dgt5, Augmin complex subunit dgt5, Drosophila melanogaster

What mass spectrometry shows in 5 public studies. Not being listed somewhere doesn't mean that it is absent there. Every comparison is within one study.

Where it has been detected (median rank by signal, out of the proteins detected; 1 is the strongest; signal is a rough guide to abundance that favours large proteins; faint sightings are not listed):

* preblastoderm embryo extract: #940 of 2500 (1 study)
* S2R+ cells: #2000 of 4200 (1 study)

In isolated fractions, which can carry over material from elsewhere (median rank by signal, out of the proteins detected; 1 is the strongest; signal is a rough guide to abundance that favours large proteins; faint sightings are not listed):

* S2 cells, lipid droplets: #640 of 4100 (1 study)

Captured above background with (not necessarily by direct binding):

* anti-GFP pull-downs from Drosophila S2 cells vs anti-GFP pull-downs from Drosophila S2 cells expressing GFP | detour:GFP pull-down vs GFP alone | quantified only in detour:GFP (n=3)
* streptavidin pull-downs of biotinylated proteins from Drosophila S2 cells | dSTING-MiniTurbo pull-down vs EGFP control | 3.5x (n=6)